Cell-surface proteins of human MDA-MB-231 breast cancer cells captured by surface biotinylation

MDA-MB-231 is a triple-negative human breast adenocarcinoma cell line derived from a pleural effusion, known for its invasive, mesenchymal-like behaviour. Proteins exposed on the outside of intact cells were tagged with a biotin reagent, then pulled down on streptavidin and identified by mass spectrometry. These parental cells were grown in light SILAC medium and served as the reference for a more migratory subpopulation selected from the same line.

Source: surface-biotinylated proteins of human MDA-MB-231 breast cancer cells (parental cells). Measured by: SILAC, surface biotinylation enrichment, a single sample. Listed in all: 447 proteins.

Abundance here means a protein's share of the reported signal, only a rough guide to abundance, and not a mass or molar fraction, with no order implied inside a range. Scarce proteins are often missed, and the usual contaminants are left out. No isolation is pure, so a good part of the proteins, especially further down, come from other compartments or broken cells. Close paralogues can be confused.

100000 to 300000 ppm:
NT5E: known location: cell membrane.

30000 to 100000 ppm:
ACTG1: known location: cytoplasm and cytoskeleton; CLTC: known location: cytoplasmic vesicle membrane and membrane; EGFR: known location: cell membrane and endoplasmic reticulum; ITGA3: known location: cell membrane and cell projection; ITGB1: known location: cell membrane and cell projection; SLC3A2: known location: apical cell membrane and cell membrane.

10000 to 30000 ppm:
ALCAM: known location: cell membrane and cell projection; BSG: known location: melanosome and cell membrane; CD44: known location: cell membrane and cell projection; CD9: known location: cell membrane and membrane; EPHA2: known location: cell membrane and cell projection; HLA-A: known location: cell membrane and endoplasmic reticulum; HLA-C: known location: cell membrane and endoplasmic reticulum; ITGA2: known location: membrane; JUP: known location: cell junction and adherens junction; TUBA1B: known location: cytoplasm and cytoskeleton; UBC: known location: cytoplasm and nucleus.

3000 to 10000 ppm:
ACLY: known location: cytoplasm and cytosol; ACTN1: known location: cytoplasm and cytoskeleton; ACTN4: known location: nucleus and cytoplasm; ADGRE5: known location: cell membrane and secreted; ATP1B1: known location: cell membrane and apical cell membrane; ATP1B3: known location: apical cell membrane and basolateral cell membrane; AXL: known location: cell membrane; CCT2: known location: cytoplasm; CCT8: known location: cytoplasm and cytoskeleton; CD55: known location: cell membrane and secreted; CLIC1: known location: nucleus and cytoplasm; DSP: known location: cell junction and desmosome; EEF1A1: known location: cytoplasm and nucleus; EEF1G; ENPP1: known location: cell membrane and basolateral cell membrane; ESAM: known location: cell junction and adherens junction; FABP5: known location: cytoplasm and nucleus; GAPDH: known location: cytoplasm and cytosol; HNRNPF: known location: nucleus and nucleoplasm; HSP90AB1: known location: cytoplasm and melanosome; HSP90B1: known location: endoplasmic reticulum and sarcoplasmic reticulum lumen; ICAM1: known location: membrane; IMMT: known location: mitochondrion; KHSRP: known location: nucleus and cytoplasm; LGALS1: known location: secreted and extracellular space; PFN1: known location: cytoplasm and cytoskeleton; PGAM1; PKM: known location: cytoplasm and nucleus; PPIA: known location: cytoplasm and secreted; PRKDC: known location: nucleus and nucleolus.
PTK7: known location: membrane and cell junction; SLC16A3: known location: cell membrane and basolateral cell membrane; SLC1A5: known location: cell membrane and melanosome; SLC25A5: known location: mitochondrion and membrane; SLC7A5: known location: apical cell membrane and cell membrane; TUBB4B: known location: cytoplasm and cytoskeleton; VDAC1: known location: mitochondrion and cell membrane; VDAC2: known location: mitochondrion and membrane; VDAC3: known location: mitochondrion and membrane.

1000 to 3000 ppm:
ADAM10: known location: cell membrane and Golgi; ANTXR2: known location: cell membrane and endoplasmic reticulum; ANXA2: known location: secreted and extracellular space; ARG1: known location: cytoplasm and cytoplasmic granule; ATP1A1: known location: cell membrane and basolateral cell membrane; B2M: known location: secreted and cell surface; BCAM: known location: cell membrane; CCT4: known location: cytoplasm and melanosome; CCT5: known location: cytoplasm and cytoskeleton; CCT6A: known location: cytoplasm; CCT7: known location: cytoplasm; CD274: known location: cell membrane and early endosome membrane; CD46: known location: cytoplasmic vesicle and secretory vesicle; CSE1L: known location: cytoplasm and nucleus.
CSPG4: known location: cell membrane and apical cell membrane; DCBLD2: known location: membrane; ECI2: known location: mitochondrion and peroxisome; ENO1: known location: cytoplasm and cell membrane; F3: known location: membrane and secreted; FASN: known location: cytoplasm and melanosome; FLNB: known location: cytoplasm and cell cortex; GANAB: known location: endoplasmic reticulum and Golgi; HK1: known location: mitochondrion and cytoplasm; HLA-B: known location: cell membrane and endoplasmic reticulum; HNRNPH1: known location: nucleus and nucleoplasm; HSP90AA1: known location: nucleus and cytoplasm; HSPA4: known location: cytoplasm; HSPA5: known location: endoplasmic reticulum and melanosome.
HSPA8: known location: cytoplasm and melanosome; IPO5: known location: cytoplasm and nucleus; ITGA6: known location: cell membrane; ITGB4: known location: cell membrane and cell junction; LDHA: known location: cytoplasm; MCAM: known location: membrane; MELTF: known location: cell membrane; MPZL1: known location: membrane; MSN: known location: cell membrane and cytoplasm; MYO1C: known location: cytoplasm and nucleus; MYOF: known location: cell membrane and nucleus; NECTIN2: known location: cell membrane; NUP205: known location: nucleus and nuclear pore complex; PCBP1: known location: nucleus and cytoplasm.
PDIA3: known location: endoplasmic reticulum and melanosome; PFKP: known location: cytoplasm; PRDX2: known location: cytoplasm; PROCR: known location: membrane; PRPF6: known location: nucleus and nucleoplasm; PVR: known location: cell membrane and secreted; S100A8: known location: secreted and cytoplasm; S100A9: known location: secreted and cytoplasm; SLC25A11: known location: mitochondrion; SLC25A13: known location: mitochondrion; SLC25A3: known location: mitochondrion; SLC25A6: known location: mitochondrion and membrane; SPTAN1: known location: cytoplasm and cytoskeleton; SPTBN1: known location: cytoplasm and cytoskeleton.
TFRC: known location: cell membrane and melanosome; THBD: known location: membrane; TKT; TLN1: known location: cell projection and ruffle membrane; TMX1: known location: endoplasmic reticulum and mitochondrion; TPBG: known location: cell membrane; TPR: known location: nucleus and nuclear pore complex; TXNDC5: known location: endoplasmic reticulum; UBA1: known location: cytoplasm and mitochondrion; XRCC5: known location: nucleus and nucleolus; XRCC6: known location: nucleus and chromosome.

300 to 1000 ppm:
ACAT2: known location: cytoplasm and cytosol; ACSL3: known location: mitochondrion and peroxisome; ADAM9: known location: cell membrane and secreted; ADRM1: known location: cytoplasm and nucleus; ANXA5; AP2B1: known location: cell membrane and membrane; ASNS; ATP6V1A: known location: cytoplasm and cytosol; BCAP31: known location: endoplasmic reticulum; BLMH: known location: cytoplasm and cytoplasmic granule; CANX: known location: endoplasmic reticulum and mitochondrion.
CAT: known location: peroxisome; CCT3: known location: cytoplasm; CD59: known location: cell membrane and secreted; CDCP1: known location: cell membrane and secreted; CHCHD3: known location: mitochondrion and cytoplasm; CLIC4: known location: cytoplasm and cytoskeleton; CMTM7: known location: membrane; COPG1: known location: cytoplasm and Golgi; CTSD: known location: lysosome and melanosome; DAG1: known location: secreted and extracellular space; DBN1: known location: cytoplasm and cell projection.
DDX39B: known location: nucleus and cytoplasm; DEK: known location: nucleus; DHX9: known location: nucleus and nucleoplasm; DYNC1H1: known location: cytoplasm and cytoskeleton; EEF1E1: known location: cytoplasm and cytosol; EEF2: known location: cytoplasm and nucleus; EIF3CL: known location: cytoplasm; ETF1: known location: cytoplasm; FLNA: known location: cytoplasm and cell cortex; GCN1: known location: cytoplasm; GGT5: known location: membrane.
GLO1; GMPS: known location: cytoplasm and cytosol; GPD2: known location: mitochondrion; GSPT1; H2AX: known location: nucleus and chromosome; H2BC12: known location: nucleus and chromosome; HNRNPM: known location: nucleus and nucleolus; HSPA9: known location: mitochondrion and nucleus; HSPB1: known location: cytoplasm and nucleus; HYOU1: known location: endoplasmic reticulum; ICAM5: known location: membrane.
IMPDH2: known location: cytoplasm and nucleus; IQGAP1: known location: cell membrane and nucleus; ITGAV: known location: cell membrane and cell junction; ITGB5: known location: cell membrane; KARS1: known location: cytoplasm and cytosol; KPNA2: known location: cytoplasm and nucleus; KPNB1: known location: cytoplasm and nucleus; KRT18: known location: nucleus and cytoplasm; LACTB: known location: mitochondrion; LASP1: known location: cytoplasm and cell cortex; LDHB: known location: cytoplasm and mitochondrion.
LDLR: known location: cell membrane and membrane; LMO7; MTCH2: known location: mitochondrion; MYH9: known location: cytoplasm and cytoskeleton; NAMPT: known location: nucleus and cytoplasm; NCEH1: known location: cell membrane and microsome; NCL: known location: nucleus and nucleolus; NRP1: known location: secreted and mitochondrion; NUP155: known location: nucleus and nuclear pore complex; NUP62: known location: nucleus and nuclear pore complex; NUP88: known location: nucleus and nuclear pore complex.
OPA1: known location: mitochondrion; P4HB: known location: endoplasmic reticulum and melanosome; PDCD6IP: known location: cytoplasm and cytosol; PDIA6: known location: endoplasmic reticulum and cell membrane; PFAS: known location: cytoplasm; PFKL: known location: cytoplasm; PGK1: known location: cytoplasm and cytosol; PHB2: known location: mitochondrion and cytoplasm; PLXNB2: known location: cell membrane; PRDX1: known location: cytoplasm and melanosome; PRPF19: known location: nucleus and nucleoplasm.
PSAT1; PSMD11: known location: nucleus and cytoplasm; PSMD2; PTPN1: known location: endoplasmic reticulum; RAC2: known location: cytoplasm; RAN: known location: nucleus and cytoplasm; RDH11: known location: endoplasmic reticulum; RPL4: known location: cytoplasm; RPN1: known location: endoplasmic reticulum and melanosome; RPS3: known location: cytoplasm and nucleus; RPS5: known location: cytoplasm and nucleus.
RTN4: known location: endoplasmic reticulum and cell membrane; RUVBL1: known location: nucleus and nucleoplasm; SEPTIN7: known location: cytoplasm and chromosome; SERPINH1: known location: endoplasmic reticulum; SLC25A1: known location: mitochondrion; SLC25A22: known location: mitochondrion; SLC25A32: known location: mitochondrion; SLC35E1: known location: membrane; SLC44A2: known location: cell membrane and mitochondrion; SLC4A7: known location: basolateral cell membrane and apical cell membrane; TACSTD2: known location: membrane.
TCP1: known location: cytoplasm and cytosol; TEX264: known location: endoplasmic reticulum and cytoplasmic vesicle; TMEM33: known location: endoplasmic reticulum and melanosome; TNFRSF10B: known location: membrane; TOMM70: known location: mitochondrion; TPM4: known location: cytoplasm and cytoskeleton; TRIM28: known location: nucleus; USP5: known location: cytoplasm and stress granule; VCL: known location: cell membrane and cell junction; VCP: known location: cytoplasm and cytosol; VIM: known location: cytoplasm and cytoskeleton.
YWHAZ: known location: cytoplasm and melanosome.

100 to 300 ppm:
ABCD3: known location: peroxisome; ACAT1: known location: mitochondrion; ADAM17: known location: cell membrane; AGPS: known location: peroxisome; AHCY: known location: cytoplasm and melanosome; AHCYL2: known location: cytoplasm and microsome; ALDOA: known location: cytoplasm and myofibril; ANXA1: known location: nucleus and cytoplasm; ATAD3B: known location: mitochondrion; ATL2: known location: endoplasmic reticulum; ATP2A2: known location: endoplasmic reticulum and sarcoplasmic reticulum membrane; ATP5F1A: known location: mitochondrion and cell membrane; AZGP1: known location: secreted; BTN2A1: known location: membrane; CAD: known location: cytoplasm and nucleus; CAND1: known location: cytoplasm and nucleus; CAP1: known location: cell membrane; CAVIN1: known location: membrane and caveola; CD47: known location: cell membrane.
CD81: known location: cell membrane and basolateral cell membrane; CFL1: known location: nucleus and cytoplasm; CISD1: known location: mitochondrion; CKAP5: known location: cytoplasm and cytoskeleton; CLINT1: known location: cytoplasm and perinuclear region; CLTCL1: known location: cytoplasmic vesicle membrane and membrane; COMT: known location: cytoplasm and cell membrane; COPB1: known location: cytoplasm and Golgi; CORO1C: known location: cell membrane and cell projection; CPNE1: known location: nucleus and cytoplasm; CPT1A: known location: mitochondrion; CYB5R3: known location: endoplasmic reticulum and mitochondrion; DDX5: known location: nucleus and nucleolus; DYNC1LI1: known location: cytoplasm and chromosome; EEA1: known location: cytoplasm and early endosome membrane; EEF1D: known location: nucleus; EFHD2: known location: membrane raft; EIF3L: known location: cytoplasm; EIF3M: known location: cytoplasm.
EIF4A2; EIF5A: known location: cytoplasm and nucleus; EMD: known location: nucleus; ENG: known location: cell membrane; ERLIN1: known location: endoplasmic reticulum; ERO1A: known location: endoplasmic reticulum and Golgi; ESD: known location: cytoplasm and cytoplasmic vesicle; ESYT1: known location: endoplasmic reticulum and cell membrane; F11R: known location: cell junction and tight junction; FARSB: known location: cytoplasm; GARS1: known location: cytoplasm and cell projection; GLIPR1: known location: membrane; GSTO1: known location: cytoplasm and cytosol; GTF2I: known location: cytoplasm and nucleus; H4C1: known location: nucleus and chromosome; HEATR1: known location: nucleus and nucleolus; HSP90AB2P: known location: cytoplasm; HSPD1: known location: mitochondrion; L1CAM: known location: cell membrane and cell projection.
LARS1: known location: cytoplasm; LMNA: known location: nucleus and nucleoplasm; LPCAT1: known location: endoplasmic reticulum and Golgi; MARS1: known location: cytoplasm and cytosol; MAVS: known location: mitochondrion and peroxisome; MBNL1: known location: nucleus and cytoplasm; MTHFD1: known location: cytoplasm; NCCRP1: known location: cytoplasm; NCSTN: known location: membrane and cytoplasmic vesicle membrane; NPEPPS: known location: cytoplasm and cytosol; NPM1: known location: nucleus and nucleolus; NUP85: known location: nucleus and nuclear pore complex; NUP98: known location: nucleus and nuclear pore complex; OCIAD2: known location: endosome and mitochondrion; PABPC3: known location: cytoplasm; PAICS; PDS5A: known location: nucleus; PEBP1: known location: cytoplasm; PGRMC2: known location: membrane and nucleus.
PHGDH; PKP1: known location: cell junction and desmosome; PODXL: known location: apical cell membrane and cell projection; POF1B: known location: cell junction and tight junction; PPA1: known location: cytoplasm; PPM1G: known location: cytoplasm and membrane; PRDX4: known location: cytoplasm and endoplasmic reticulum; PRDX6: known location: cytoplasm and lysosome; PSMA1: known location: cytoplasm and nucleus; PSMB2: known location: cytoplasm and nucleus; PSME3: known location: nucleus and cytoplasm; PTBP1: known location: nucleus; PTPRG: known location: membrane; PUM1: known location: cytoplasm and p-body; RAB10: known location: cytoplasmic vesicle membrane and Golgi; RAB5C: known location: cell membrane and early endosome membrane; RANGAP1: known location: cytoplasm and nucleus; RARS1: known location: cytoplasm and cytosol; RETSAT: known location: endoplasmic reticulum.
RPL23: known location: cytoplasm; RPL38: known location: cytoplasm; RPS13: known location: cytoplasm and nucleus; RPS20: known location: cytoplasm; RPS27: known location: cytoplasm and nucleus; RTN3: known location: endoplasmic reticulum and Golgi; S100A14: known location: cytoplasm; SCCPDH; SEC61B: known location: endoplasmic reticulum; SF3A3: known location: nucleus; SFXN1: known location: mitochondrion; SLC25A12: known location: mitochondrion; SLC7A11: known location: cell membrane and cell projection; SSB: known location: nucleus; TAGLN2; TARS1: known location: cytoplasm; TECR: known location: endoplasmic reticulum; TGM2: known location: cytoplasm and cytosol; TMEM30A: known location: membrane and cell membrane.
TNFRSF10A: known location: cell membrane and membrane raft; TNPO1: known location: cytoplasm and nucleus; TXN: known location: nucleus and cytoplasm; UPP1; YWHAQ: known location: cytoplasm; ZW10: known location: cytoplasm and endoplasmic reticulum.

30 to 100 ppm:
ABCE1: known location: cytoplasm and mitochondrion; ACOT8: known location: peroxisome; AK2: known location: mitochondrion; AP2A1: known location: cell membrane and membrane; CACYBP: known location: nucleus and cytoplasm; CISD2: known location: endoplasmic reticulum and mitochondrion; CKAP4: known location: endoplasmic reticulum and cell membrane; CNOT9: known location: nucleus and cytoplasm; DCTN4: known location: cytoplasm and cytoskeleton; DDX3X: known location: cell membrane and nucleus; EPHB2: known location: cell membrane and cell projection; EPRS1: known location: cytoplasm and cytosol; FLNC: known location: cytoplasm and membrane; HAL; HK2: known location: mitochondrion and cytoplasm; HSPH1: known location: cytoplasm; LTA4H: known location: cytoplasm.
MAP4: known location: cytoplasm and cytoskeleton; MBOAT7: known location: endoplasmic reticulum; NAA15: known location: cytoplasm and nucleus; NME1: known location: cytoplasm and nucleus; NOC4L: known location: nucleus and nucleolus; NPM3: known location: nucleus and nucleolus; NT5DC1; OCIAD1: known location: endosome; OLA1: known location: cytoplasm and nucleus; PCBP2: known location: nucleus and cytoplasm; PLAU: known location: secreted; PLXNA2: known location: cell membrane; POLDIP3: known location: nucleus and cytoplasm; PRMT1: known location: nucleus and nucleoplasm; PSMD12; PSMD5; RAB1A: known location: Golgi and endoplasmic reticulum.
RAB3GAP1: known location: cytoplasm and endoplasmic reticulum; RBM14: known location: nucleus and nucleolus; RELL1: known location: cell membrane; RFC3: known location: nucleus; RPL3: known location: nucleus and nucleolus; RPS11: known location: cytoplasm and nucleus; RPS19: known location: cytoplasm and nucleus; SARNP: known location: nucleus; SF1: known location: nucleus; SFN: known location: cytoplasm and nucleus; SLC29A1: known location: basolateral cell membrane and apical cell membrane; SLC44A1: known location: cell membrane and mitochondrion; SND1: known location: cytoplasm and nucleus; SPANXD: known location: cytoplasm and nucleus; SRP54: known location: nucleus and cytoplasm; SRP68: known location: cytoplasm and nucleus; SRP72: known location: cytoplasm and endoplasmic reticulum.
STIP1: known location: cytoplasm and nucleus; STMN1: known location: cytoplasm and cytoskeleton; SUSD5: known location: membrane; SYMPK: known location: cytoplasm and cytoskeleton; SYNCRIP: known location: cytoplasm and microsome; TFAM: known location: mitochondrion; TOMM34: known location: cytoplasm and mitochondrion; UBE2NL; UBXN7: known location: nucleus; UQCRC1: known location: mitochondrion; YWHAB: known location: cytoplasm and melanosome; YWHAG: known location: cytoplasm and cytosol.

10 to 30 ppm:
ADK: known location: nucleus and cytoplasm; BTAF1: known location: nucleus; CNBP: known location: nucleus and cytoplasm; CPSF3: known location: nucleus; CYB5R1: known location: membrane; EIF6: known location: cytoplasm and nucleus; ERP29: known location: endoplasmic reticulum and melanosome; GDI2: known location: cytoplasm and membrane; HNRNPA1: known location: nucleus and cytoplasm; HNRNPH3: known location: nucleus; PCMT1: known location: cytoplasm and cytosol; PPP2R1A: known location: cytoplasm and nucleus; QARS1: known location: cytoplasm and cytosol; RAB18: known location: endoplasmic reticulum and Golgi; RFTN1: known location: cell membrane and cytoplasm; RPL10A: known location: cytoplasm; RPL17: known location: cytoplasm; RPS23: known location: cytoplasm and cytosol; RPS7: known location: cytoplasm and cytoskeleton; S100A6: known location: nucleus and cytoplasm; TPI1: known location: cytoplasm; UBE2M.
VAPA: known location: endoplasmic reticulum and cell membrane.

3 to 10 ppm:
ADSL; KLC1: known location: cell projection and growth cone; KPNA4: known location: cytoplasm and nucleus; PDLIM1: known location: cytoplasm and cytoskeleton.

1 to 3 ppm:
HNRNPAB: known location: nucleus and cytoplasm; NCBP1: known location: nucleus and cytoplasm.

The most intense proteins are typical plasma-membrane components of this line, including the ecto-5'-nucleotidase NT5E (CD73), integrins beta-1, alpha-3 and alpha-2, the amino acid transporter subunit SLC3A2, EGFR, CD44 and the receptor kinase AXL. Abundant intracellular proteins such as actin, tubulin, HSP90, GAPDH and mitochondrial VDAC channels also co-purify, so the list is an enriched fraction rather than a pure surface proteome. Values are each protein's share of the total measured intensity in the sample, not absolute amounts.